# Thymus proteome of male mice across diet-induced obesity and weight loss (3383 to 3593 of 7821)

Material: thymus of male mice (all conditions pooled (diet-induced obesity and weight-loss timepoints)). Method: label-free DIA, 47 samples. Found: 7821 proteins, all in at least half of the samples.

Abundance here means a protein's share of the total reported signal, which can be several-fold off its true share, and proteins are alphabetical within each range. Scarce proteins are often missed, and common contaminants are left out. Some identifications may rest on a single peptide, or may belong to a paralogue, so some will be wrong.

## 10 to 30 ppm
{"gene_name": "Acap2", "protein": "Arf-GAP with coiled-coil, ANK repeat and PH domain-containing protein 2"}
{"gene_name": "Acp2", "protein": "Lysosomal acid phosphatase"}
{"gene_name": "Acsl3", "protein": "Fatty acid CoA ligase Acsl3"}
{"gene_name": "Adam10", "protein": "Disintegrin and metalloproteinase domain-containing protein 10"}
{"gene_name": "Aga", "protein": "N(4)-(beta-N-acetylglucosaminyl)-L-asparaginase"}
{"gene_name": "Agtrap", "protein": "Type-1 angiotensin II receptor-associated protein"}
{"gene_name": "Amdhd2", "protein": "N-acetylglucosamine-6-phosphate deacetylase"}
{"gene_name": "Aqp1", "protein": "Aquaporin-1"}
{"gene_name": "Aqp11", "protein": "Aquaporin-11"}
{"gene_name": "Arb2a", "protein": "Cotranscriptional regulator ARB2A"}
{"gene_name": "Arl2", "protein": "ADP-ribosylation factor-like protein 2"}
{"gene_name": "Aspscr1", "protein": "Tether containing UBX domain for GLUT4"}
{"gene_name": "Atp8a1", "protein": "Phospholipid-transporting ATPase IA"}
{"gene_name": "B3gat3", "protein": "Galactosylgalactosylxylosylprotein 3-beta-glucuronosyltransferase 3"}
{"gene_name": "Bcl2l1", "protein": "Bcl-2-like protein 1"}
{"gene_name": "Bcl7c", "protein": "B-cell CLL/lymphoma 7 protein family member C"}
{"gene_name": "C4b", "protein": "Complement C4-B"}
{"gene_name": "Ccdc134", "protein": "Coiled-coil domain-containing protein 134"}
{"gene_name": "Ccdc88b", "protein": "Coiled-coil domain-containing protein 88B"}
{"gene_name": "Ccs", "protein": "Copper chaperone for superoxide dismutase"}
{"gene_name": "Cd2", "protein": "T-cell surface antigen CD2"}
{"gene_name": "Cd247", "protein": "T-cell surface glycoprotein CD3 zeta chain"}
{"gene_name": "Cdk5", "protein": "Cyclin-dependent kinase 5"}
{"gene_name": "Cenpc", "protein": "Centromere protein C"}
{"gene_name": "Cep55", "protein": "Centrosomal protein of 55 kDa"}
{"gene_name": "Cers2", "protein": "Ceramide synthase 2"}
{"gene_name": "Cetn2", "protein": "Centrin-2"}
{"gene_name": "Cfap57", "protein": "Cilia- and flagella-associated protein 57"}
{"gene_name": "Chchd6", "protein": "MICOS complex subunit Mic25"}
{"gene_name": "Ciapin1", "protein": "Anamorsin"}
{"gene_name": "Clic5", "protein": "Chloride intracellular channel protein 5"}
{"gene_name": "Clp1", "protein": "Polyribonucleotide 5'-hydroxyl-kinase Clp1"}
{"gene_name": "Cnpy4", "protein": "Protein canopy homolog 4"}
{"gene_name": "Csnk1e", "protein": "Casein kinase I isoform epsilon"}
{"gene_name": "Cwc27", "protein": "Spliceosome-associated protein CWC27 homolog"}
{"gene_name": "Dap3", "protein": "Small ribosomal subunit protein mS29"}
{"gene_name": "Dbr1", "protein": "Lariat debranching enzyme"}
{"gene_name": "Dcaf13", "protein": "DDB1- and CUL4-associated factor 13"}
{"gene_name": "Dctn5", "protein": "Dynactin subunit 5"}
{"gene_name": "Dhx29", "protein": "ATP-dependent RNA helicase DHX29"}
{"gene_name": "Dimt1", "protein": "Dimethyladenosine transferase"}
{"gene_name": "Dnajb4", "protein": "DnaJ homolog subfamily B member 4"}
{"gene_name": "Dsc2", "protein": "Desmocollin-2"}
{"gene_name": "Eif2b5", "protein": "Translation initiation factor eIF2B subunit epsilon"}
{"gene_name": "Elac2", "protein": "Zinc phosphodiesterase ELAC protein 2"}
{"gene_name": "Elp2", "protein": "Elongator complex protein 2"}
{"gene_name": "Eogt", "protein": "EGF domain-specific O-linked N-acetylglucosamine transferase"}
{"gene_name": "Epb42", "protein": "Protein 4.2"}
{"gene_name": "Evi2b", "protein": "Protein EVI2B"}
{"gene_name": "Exosc1", "protein": "Exosome complex component CSL4"}
{"gene_name": "F2", "protein": "Prothrombin"}
{"gene_name": "Fcgr2", "protein": "Low affinity immunoglobulin gamma Fc region receptor II"}
{"gene_name": "Fhip2a", "protein": "FHF complex subunit HOOK interacting protein 2A"}
{"gene_name": "Fli1", "protein": "Friend leukemia integration 1 transcription factor"}
{"gene_name": "Gabarapl2", "protein": "Gamma-aminobutyric acid receptor-associated protein-like 2"}
{"gene_name": "Galnt2", "protein": "Polypeptide N-acetylgalactosaminyltransferase 2"}
{"gene_name": "Gga1", "protein": "ADP-ribosylation factor-binding protein GGA1"}
{"gene_name": "Gins2", "protein": "DNA replication complex GINS protein PSF2"}
{"gene_name": "Gk", "protein": "Glycerol kinase"}
{"gene_name": "Glipr2", "protein": "Golgi-associated plant pathogenesis-related protein 1"}
{"gene_name": "Gnb1", "protein": "Guanine nucleotide-binding protein G(I)/G(S)/G(T) subunit beta-1"}
{"gene_name": "Gphn", "protein": "Gephyrin"}
{"gene_name": "Grwd1", "protein": "Glutamate-rich WD repeat-containing protein 1"}
{"gene_name": "Gsta3", "protein": "Glutathione S-transferase A3"}
{"gene_name": "Hars2", "protein": "Histidine--tRNA ligase, mitochondrial"}
{"gene_name": "Hck", "protein": "Tyrosine-protein kinase HCK"}
{"gene_name": "Hdac10", "protein": "Polyamine deacetylase HDAC10"}
{"gene_name": "Herc4", "protein": "Probable E3 ubiquitin-protein ligase HERC4"}
{"gene_name": "Hirip3", "protein": "HIRA-interacting protein 3"}
{"gene_name": "Hp", "protein": "Haptoglobin"}
{"gene_name": "Hspb8", "protein": "Heat shock protein beta-8"}
{"gene_name": "Ifngr1", "protein": "Interferon gamma receptor 1"}
{"gene_name": "Ighv1-62-3/Ighv1-72", "protein": "Ig heavy chain V region 1-62-3"}
{"gene_name": "Ikbkb", "protein": "Inhibitor of nuclear factor kappa-B kinase subunit beta"}
{"gene_name": "Inpp5b", "protein": "Type II inositol 1,4,5-trisphosphate 5-phosphatase"}
{"gene_name": "Ints10", "protein": "Integrator complex subunit 10"}
{"gene_name": "Ints7", "protein": "Integrator complex subunit 7"}
{"gene_name": "Ints9", "protein": "Integrator complex subunit 9"}
{"gene_name": "Itpr3", "protein": "Inositol 1,4,5-trisphosphate-gated calcium channel ITPR3"}
{"gene_name": "Klc1", "protein": "Kinesin light chain 1"}
{"gene_name": "Klf13", "protein": "Krueppel-like factor 13"}
{"gene_name": "Klhl6", "protein": "Kelch-like protein 6"}
{"gene_name": "Kpna4", "protein": "Importin subunit alpha-3"}
{"gene_name": "Lactb", "protein": "Serine beta-lactamase-like protein LACTB, mitochondrial"}
{"gene_name": "Lactb2", "protein": "Endoribonuclease LACTB2"}
{"gene_name": "Lig3", "protein": "DNA ligase 3"}
{"gene_name": "Lsm12", "protein": "Protein LSM12"}
{"gene_name": "Lypla2", "protein": "Acyl-protein thioesterase 2"}
{"gene_name": "Map2k3", "protein": "Dual specificity mitogen-activated protein kinase kinase 3"}
{"gene_name": "Map2k4", "protein": "Dual specificity mitogen-activated protein kinase kinase 4"}
{"gene_name": "Meaf6", "protein": "Chromatin modification-related protein MEAF6"}
{"gene_name": "Mettl3", "protein": "N(6)-adenosine-methyltransferase catalytic subunit METTL3"}
{"gene_name": "Mfn2", "protein": "Mitofusin-2"}
{"gene_name": "Mix23", "protein": "Protein MIX23"}
{"gene_name": "Mlycd", "protein": "Malonyl-CoA decarboxylase, mitochondrial"}
{"gene_name": "Mob2", "protein": "MOB kinase activator 2"}
{"gene_name": "Mospd2", "protein": "Motile sperm domain-containing protein 2"}
{"gene_name": "Mphosph10", "protein": "U3 small nucleolar ribonucleoprotein protein MPP10"}
{"gene_name": "Mrfap1", "protein": "MORF4 family-associated protein 1"}
{"gene_name": "Mrpl1", "protein": "Large ribosomal subunit protein uL1m"}
{"gene_name": "Mrpl15", "protein": "Large ribosomal subunit protein uL15m"}
{"gene_name": "Mrpl18", "protein": "Large ribosomal subunit protein uL18m"}
{"gene_name": "Mrpl24", "protein": "Large ribosomal subunit protein uL24m"}
{"gene_name": "Mrpl4", "protein": "Large ribosomal subunit protein uL4m"}
{"gene_name": "Mrps15", "protein": "Small ribosomal subunit protein uS15m"}
{"gene_name": "Mrps2", "protein": "Small ribosomal subunit protein uS2m"}
{"gene_name": "Myof", "protein": "Myoferlin"}
{"gene_name": "Nab2", "protein": "NGFI-A-binding protein 2"}
{"gene_name": "Naip5", "protein": "Baculoviral IAP repeat-containing protein 1e"}
{"gene_name": "Nck2", "protein": "Cytoplasmic protein NCK2"}
{"gene_name": "Ndufv3", "protein": "NADH dehydrogenase [ubiquinone] flavoprotein 3, mitochondrial"}
{"gene_name": "Nelfe", "protein": "Negative elongation factor E"}
{"gene_name": "Nexn", "protein": "Nexilin"}
{"gene_name": "Nfia", "protein": "Nuclear factor 1 A-type"}
{"gene_name": "Nfs1", "protein": "Cysteine desulfurase"}
{"gene_name": "Nt5dc1", "protein": "5'-nucleotidase domain-containing protein 1"}
{"gene_name": "Nudt7", "protein": "Peroxisomal coenzyme A diphosphatase NUDT7"}
{"gene_name": "Oard1", "protein": "ADP-ribose glycohydrolase OARD1"}
{"gene_name": "Oxa1l", "protein": "Mitochondrial inner membrane protein OXA1L"}
{"gene_name": "P04945", "protein": "Ig kappa chain V-VI region NQ2-6.1"}
{"gene_name": "Papss1", "protein": "Bifunctional 3'-phosphoadenosine 5'-phosphosulfate synthase 1"}
{"gene_name": "Parg", "protein": "Poly(ADP-ribose) glycohydrolase"}
{"gene_name": "Pdcd11", "protein": "Protein RRP5 homolog"}
{"gene_name": "Pih1d1", "protein": "PIH1 domain-containing protein 1"}
{"gene_name": "Pla2g15", "protein": "Lysosomal phospholipase A and acyltransferase"}
{"gene_name": "Plpp3", "protein": "Phospholipid phosphatase 3"}
{"gene_name": "Pnpla2", "protein": "Patatin-like phospholipase domain-containing protein 2"}
{"gene_name": "Polr2i", "protein": "DNA-directed RNA polymerase II subunit RPB9"}
{"gene_name": "Ppil3", "protein": "Peptidyl-prolyl cis-trans isomerase-like 3"}
{"gene_name": "Ppp4r1", "protein": "Serine/threonine-protein phosphatase 4 regulatory subunit 1"}
{"gene_name": "Ppt2", "protein": "Lysosomal thioesterase PPT2"}
{"gene_name": "Prkcq", "protein": "Protein kinase C theta type"}
{"gene_name": "Psme4", "protein": "Proteasome activator complex subunit 4"}
{"gene_name": "Ptgs1", "protein": "Prostaglandin G/H synthase 1"}
{"gene_name": "Pts", "protein": "6-pyruvoyl tetrahydrobiopterin synthase"}
{"gene_name": "Q3TQI7", "protein": "Splicing factor C9orf78 homolog"}
{"gene_name": "Rab3gap2", "protein": "Rab3 GTPase-activating protein non-catalytic subunit"}
{"gene_name": "Rab9a", "protein": "Ras-related protein Rab-9A"}
{"gene_name": "Raf1", "protein": "RAF proto-oncogene serine/threonine-protein kinase"}
{"gene_name": "Rag2", "protein": "V(D)J recombination-activating protein 2"}
{"gene_name": "Rbbp6", "protein": "E3 ubiquitin-protein ligase RBBP6"}
{"gene_name": "Rbbp9", "protein": "Serine hydrolase RBBP9"}
{"gene_name": "Rbm15b", "protein": "Putative RNA-binding protein 15B"}
{"gene_name": "Rbx1", "protein": "E3 ubiquitin-protein ligase RBX1"}
{"gene_name": "Rela", "protein": "Transcription factor p65"}
{"gene_name": "Rexo2", "protein": "Oligoribonuclease, mitochondrial"}
{"gene_name": "Rgcc", "protein": "Regulator of cell cycle RGCC"}
{"gene_name": "Rp2", "protein": "Protein XRP2"}
{"gene_name": "S100a14", "protein": "Protein S100-A14"}
{"gene_name": "S100a16", "protein": "Protein S100-A16"}
{"gene_name": "Sbf1", "protein": "Myotubularin-related protein 5"}
{"gene_name": "Scamp3", "protein": "Secretory carrier-associated membrane protein 3"}
{"gene_name": "Scamp4", "protein": "Secretory carrier-associated membrane protein 4"}
{"gene_name": "Scpep1", "protein": "Retinoid-inducible serine carboxypeptidase"}
{"gene_name": "Sdf2l1", "protein": "Stromal cell-derived factor 2-like protein 1"}
{"gene_name": "Senp7", "protein": "Sentrin-specific protease 7"}
{"gene_name": "Serpind1", "protein": "Heparin cofactor 2"}
{"gene_name": "Sgcd", "protein": "Delta-sarcoglycan"}
{"gene_name": "Shc1", "protein": "SHC-transforming protein 1"}
{"gene_name": "Shcbp1", "protein": "SHC SH2 domain-binding protein 1"}
{"gene_name": "Smpd2", "protein": "Sphingomyelin phosphodiesterase 2"}
{"gene_name": "Sphk2", "protein": "Sphingosine kinase 2"}
{"gene_name": "Spta1", "protein": "Spectrin alpha chain, erythrocytic 1"}
{"gene_name": "Srpra", "protein": "Signal recognition particle receptor subunit alpha"}
{"gene_name": "Ssbp3", "protein": "Single-stranded DNA-binding protein 3"}
{"gene_name": "Stat6", "protein": "Signal transducer and transcription activator 6"}
{"gene_name": "Steap3", "protein": "Metalloreductase STEAP3"}
{"gene_name": "Strip1", "protein": "Striatin-interacting protein 1"}
{"gene_name": "Sts", "protein": "Steryl-sulfatase"}
{"gene_name": "Stx5", "protein": "Syntaxin-5"}
{"gene_name": "Supv3l1", "protein": "ATP-dependent RNA helicase SUPV3L1, mitochondrial"}
{"gene_name": "Syne3", "protein": "Nesprin-3"}
{"gene_name": "Tacc1", "protein": "Transforming acidic coiled-coil-containing protein 1"}
{"gene_name": "Taco1", "protein": "Translational activator of cytochrome c oxidase 1"}
{"gene_name": "Taf9", "protein": "Transcription initiation factor TFIID subunit 9"}
{"gene_name": "Tanc1", "protein": "Protein TANC1"}
{"gene_name": "Tbc1d10c", "protein": "Carabin"}
{"gene_name": "Tbl2", "protein": "Transducin beta-like protein 2"}
{"gene_name": "Tdrd3", "protein": "Tudor domain-containing protein 3"}
{"gene_name": "Ten1", "protein": "CST complex subunit TEN1"}
{"gene_name": "Thoc7", "protein": "THO complex subunit 7 homolog"}
{"gene_name": "Timeless", "protein": "Protein timeless homolog"}
{"gene_name": "Timm9", "protein": "Mitochondrial import inner membrane translocase subunit Tim9"}
{"gene_name": "Tiprl", "protein": "TIP41-like protein"}
{"gene_name": "Tmem263", "protein": "Transmembrane protein 263"}
{"gene_name": "Tmod1", "protein": "Tropomodulin-1"}
{"gene_name": "Tnfaip8l2", "protein": "Tumor necrosis factor alpha-induced protein 8-like protein 2"}
{"gene_name": "Tox4", "protein": "TOX high mobility group box family member 4"}
{"gene_name": "Trappc2l", "protein": "Trafficking protein particle complex subunit 2-like protein"}
{"gene_name": "Trim12a", "protein": "Tripartite motif-containing protein 12A"}
{"gene_name": "Trip13", "protein": "Pachytene checkpoint protein 2 homolog"}
{"gene_name": "Trmt5", "protein": "tRNA (guanine(37)-N(1))-methyltransferase"}
{"gene_name": "Trmt6", "protein": "tRNA (adenine(58)-N(1))-methyltransferase non-catalytic subunit TRM6"}
{"gene_name": "Twsg1", "protein": "Twisted gastrulation protein homolog 1"}
{"gene_name": "Unc13d", "protein": "Protein unc-13 homolog D"}
{"gene_name": "Uqcc1", "protein": "Ubiquinol-cytochrome c reductase complex assembly factor 1"}
{"gene_name": "Uqcrh", "protein": "Cytochrome b-c1 complex subunit 6, mitochondrial"}
{"gene_name": "Usp24", "protein": "Ubiquitin carboxyl-terminal hydrolase 24"}
{"gene_name": "Utp14a", "protein": "U3 small nucleolar RNA-associated protein 14 homolog A"}
{"gene_name": "Utp25", "protein": "U3 small nucleolar RNA-associated protein 25 homolog"}
{"gene_name": "Utp4", "protein": "U3 small nucleolar RNA-associated protein 4 homolog"}
{"gene_name": "Vamp7", "protein": "Vesicle-associated membrane protein 7"}
{"gene_name": "Vcan", "protein": "Versican core protein"}
{"gene_name": "Vma22", "protein": "Vacuolar ATPase assembly protein VMA22"}
{"gene_name": "Vps39", "protein": "Vam6/Vps39-like protein"}
{"gene_name": "Washc1", "protein": "WASH complex subunit 1"}
{"gene_name": "Wdr11", "protein": "WD repeat-containing protein 11"}
{"gene_name": "Yeats4", "protein": "YEATS domain-containing protein 4"}
{"gene_name": "Ythdf3", "protein": "YTH domain-containing family protein 3"}
{"gene_name": "Zc3h14", "protein": "Zinc finger CCCH domain-containing protein 14"}
{"gene_name": "Znf280d", "protein": "Zinc finger protein 280D"}